# SPBC365.11 GRIP and coiled-coil domain-containing protein C365.11 in Schizosaccharomyces pombe [Q9Y7X7]

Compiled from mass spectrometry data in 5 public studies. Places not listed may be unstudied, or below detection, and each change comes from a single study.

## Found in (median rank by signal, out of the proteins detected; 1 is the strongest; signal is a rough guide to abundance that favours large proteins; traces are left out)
cultured cells; rank 1200 of 2400 (2 studies, 680 to 1700)

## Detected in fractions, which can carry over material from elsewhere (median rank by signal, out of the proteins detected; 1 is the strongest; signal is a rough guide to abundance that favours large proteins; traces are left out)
cultured cells, culture medium; rank 500 of 2800 (1 study)

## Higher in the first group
fission yeast p41-nmt1:slp1 cells grown in EMM | thiamine (3 h, slp1 repression) vs no thiamine (3 h) | 1.5× (n=4)
fission yeast p41-nmt1:slp1 cells grown in EMM | thiamine (4 h, slp1 repression) vs 0 h | 1.5× (n=4)

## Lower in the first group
Schizosaccharomyces pombe whole-cell lysates | phosphate-free medium for 4 h vs before starvation | 1.4×
Schizosaccharomyces pombe whole-cell lysates | phosphate-free medium for 8 h vs before starvation | 1.7×
Schizosaccharomyces pombe whole-cell lysates | phosphate-free medium for 12 h vs before starvation | 1.8×
Schizosaccharomyces pombe whole-cell lysates | phosphate-free medium for 24 h vs before starvation | 2.1×
culture medium of Schizosaccharomyces pombe cells grown in defined synthetic medium for 12 h | phosphate starvation for 12 h vs phosphate-replete medium | 2.1× (n=3)